Homo sapiens family with sequence similarity 49 member A (FAM49A)

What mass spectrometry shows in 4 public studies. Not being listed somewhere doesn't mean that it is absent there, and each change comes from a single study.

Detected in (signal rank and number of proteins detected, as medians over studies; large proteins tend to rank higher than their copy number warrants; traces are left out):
brain microvascular endothelial cells; no. 2400 of 4400 (2 studies, 2100 to 2700)
K562 cells; no. 4600 of 8100 (1 study)

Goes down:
human CRL-1620 brain cancer cells | Plasmax vs DMEM culture medium | quantified only in DMEM (n=3)